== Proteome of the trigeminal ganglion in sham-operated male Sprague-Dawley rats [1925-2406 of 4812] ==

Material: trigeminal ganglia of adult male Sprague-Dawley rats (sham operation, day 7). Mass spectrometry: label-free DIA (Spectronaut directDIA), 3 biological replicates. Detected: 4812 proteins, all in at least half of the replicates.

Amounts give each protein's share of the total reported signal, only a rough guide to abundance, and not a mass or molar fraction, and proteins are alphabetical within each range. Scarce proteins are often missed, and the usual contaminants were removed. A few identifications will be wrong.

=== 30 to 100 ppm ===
A0A0G2JZD1
A0A8I6A0T5
A0A8I6A463
A0A8I6A8B7
A0A8I6AFY4
A0A8I6AP51
A0A8J8YNE4
AABR07016623.1
Abcb1a
Abcb7
Abcb9
Abcf1
Abcf2
Abcf3
Abhd11
Abi1
Acad8
Acan
Acot1
Acox1
Acy3
Adam22
Ado
Adprh
Adrm1
Aga
Agfg1
Agpat1
Agrn
Aif1l
Aifm1
Ampd3
Anapc4
Ankrd40
Ano10
Anpep
Ap3b1
Ap3s2
Apip
Apoa4
App
Arf6
Arfgap3
Arhgap5
Arl6ip1
Arl6ip5
Arl8a
Armc1
Armc10
Armh3
Asap1
Asl
Asns
Atg2b
Atl3
Atp12a
Atp2b3
Atp6v1d
Atp8a2
B0BN19
B5DFI3
Bdh2
Bub3
Camk1d
Camk2d
Camk2g
Caprin1
Cask
Ccdc22
Ccdc93
Ccs
Cdc42bpb
Cdc42ep1
Cdc42ep4
Cdr2l
Cep170
Cers2
Cfb
Chat
Chkb
Chl1
Clec2l
Clint1
Clip1
Clptm1
Cluh
Cmbl
Cmpk2
Col3a1
Col6a6
Commd2
Copg2
Cops2
Cops5
Coq8b
Coro1c
Cplx1
Cpne1
Cpt1a
Cr1l
Crip1
Crybg3
Csnk2a1
Csnk2b
Ctnnal1
Ctps1
Ctsa
Cul1
Cxadr
D3ZZM9
D4A746
Daglb
Dcakd
Dctn6
Ddhd2
Ddx6
Dennd10
Dgka
Dguok
Dhrs1
Dhrs7
Dhtkd1
Dhx15
Dip2a
Dlg4
Dnajc11
Dnajc3
Dnajc7
Dr1
Eea1
Eftud2
Eif2a
Eif2b5
Eif4g2
Elavl4
Elmo1
Elp1
Elp3
Emc3
Emc4
Emc7
Emd
Emilin1
Emilin2
ENSRNOG00000063148
Entpd2
Epb41l1
Erap1
Exoc2
Exoc8
F1M6V8
Fam114a2
Fam120a
Fam234a
Fam98a
Far1
Fbxo7
Fitm2
Fkbp9
Fnta
Fsd1l
Fstl1
Ftl1
Fxr2
G3bp1
Gab1
Gan
Gatm
Gcn1
Gdap1l1
Gga3
Ggt7
Ghitm
Gjb6
Gnaz
Gnl1
Gpm6b
Gripap1
Grk2
Gsdmd
H2az1
Hapln1
Hapln4
Hcfc1
Hcn2
Hdgfl3
Hdhd2
Hexb
Hip1
Hmgb2
Hmgcs2
Hnrnpf
Hnrnpll
Hrg
Hs1bp3
Hspa12b
Htra2
Htt
Hyi
Iah1
Igh-1a
Ilk
Impact
Inhca
Ipo4
Isca2
Iscu
Itih2
Itpr2
Kank4
Khdrbs3
Kif1b
Klc4
Kras
Kyat3
Lactb2
Larp1
Lcmt1
Lgalsl
Lman1
Lman2l
Lmf2
Lrrc40
Lrrc8a
Lrsam1
Lsm12
Lsm14a
Lsm2
Lztfl1
M6pr
Macroh2a2
Magi1
Map3k20
Mapk10
Mark3
Mavs
Mbnl1
Mcam
Mcts1
Mecp2
Memo1
Mfn2
Mlf2
Mras
Mrpl12
Mtcl3
Mtmr7
Mtor
Mvb12b
Mxra7
Myef2
Myl9
Mylk
Myo9a
Naa15
Nadk2
Naga
Ncln
Ncstn
Ndufa5
Ndufb3
Ndufs6
Ndufv3
Necap2
Nek9
Nf1
Nfs1
Ngly1
Nit1
Nlrx1
Nmral1
Nol3
Nploc4
Npm1
Nqo2
Nrcam
Nrdc
Nt5c2
Nt5c3a
Nub1
Numa1
Nup93
Ociad1
Ogdhl
Opcml
Osgep
Pacs1
Pald1
Pcbp4
Pck2
Pcsk1n
Pcyt1a
Pdpk1
Pdxdc1
Pecr
Pef1
Pelo
Pfdn5
Pgrmc2
Phldb1
Pip5k1c
Pitpnm1
Plbd2
Plcb3
Plgrkt
Plrg1
Plscr3
Plxdc2
Plxnb2
Pmpca
Postn
Ppcs
Ppfia3
Ppm1b
Ppm1f
Ppp1r14a
Ppp1r1b
Ppp1r9b
Pqbp1
Prkaa1
Prkag2
Prkcb
Prkce
Prmt1
Prmt5
Prps2
Prpsap1
Psd2
Psmb3
Psmd6
Psmd8
Psme2
Ptk7
Ptpn23
Ptpn5
Ptrhd1
Pycr3
Pyroxd2
Q5U2Q3, Ester hydrolase C11orf54 homolog
Q642A4, UPF0598 protein C8orf82 homolog
Rab33b
Rab34
Rabep1
Rabep2
Rad23a
Raly
Rap2c
Rasa3
Rbm14
Rcc1
Reep2
Rer1
Retsat
Rfk
Rgs6
Rlbp1
Rnf141
Rock1
Rpl14
Rpl26
Rpl34
Rps23
Rps28
Rps6ka5
Rragc
Rtkn
Rwdd1
Sacs
Safb
Sar1b
Saraf
Sardh
Scamp3
Scarb2
Scd2
Scn7a
Scrib
Sdcbp
Sec13
Sec14l2
Sec23ip
Sec61a1
Sec61a2
Selenot
Sema4d
Sema7a
Sephs1
Serpinb9
Serpine2
Setd7
Sf3b1
Sf3b2
Sh3gl1
Sh3pxd2b
Skic3
Slc1a4
Slc25a10
Slc25a24
Slc25a36l1
Slc32a1
Slc38a3
Slc4a1
Slc6a1
Smc3
Snap23
Snrnp70
Snrpb/Snrpn
Snrpd1
Snx17
Snx30
Sorbs2
Spag9
Spcs3
Srgap3
Ssb
Ssrp1
Stam
Stambp
Stard10
Steap4
Stx12
Stx2
Sub1
Suox
Syn2
Tbc1d13
Tbc1d15
Tfrc
Thrap3
Timm10
Timm13
Tiprl
Tkfc
Tm9sf2
Tmco1
Tmem106b
Tmem11
Tmem254
Tmem43
Tmsb4x
Tmx1
Tnpo1
Tnxb
Top1
Top2b
Trappc2l
Trappc4
Trappc5
Tsc22d1
Ttc9
Ttll12
Txndc5
Txnrd3
Uap1l1
Uba2
Uba3
Ube4b
Ubfd1
Ubl3
Ubl4a
Uchl3
Uggt1
Umps
Usp7
Vac14
Vps11
Vps13a
Vps45
Vwa8
Wdfy1
Wdfy3
Wdr7
Wdr77
Wipf2
Wipf3
Wipi1
Wipi2
Wls
Xrcc6
Zdhhc17
Zmpste24
Zpr1